== Homo sapiens H3-3B (Histone H3) ==

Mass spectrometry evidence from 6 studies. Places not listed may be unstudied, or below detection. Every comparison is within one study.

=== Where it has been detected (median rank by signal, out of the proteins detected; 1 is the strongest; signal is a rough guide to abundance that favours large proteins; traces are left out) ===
- endothelial cells; no. 6 of 1000 (1 study)
- HCT116 cells; no. 4200 of 6700 (3 studies, 900 to 5600)

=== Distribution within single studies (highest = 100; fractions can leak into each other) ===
- COG-LL-394h cells 100, COG-LL-355h cells 91, Kasumi-9 cells 90, 697 cells 90, down to CCRF-SB cells 38

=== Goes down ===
- SARS-CoV-2 infection (24 h) vs uninfected [human A549-ACE2 cells]: 2.1× (n=2)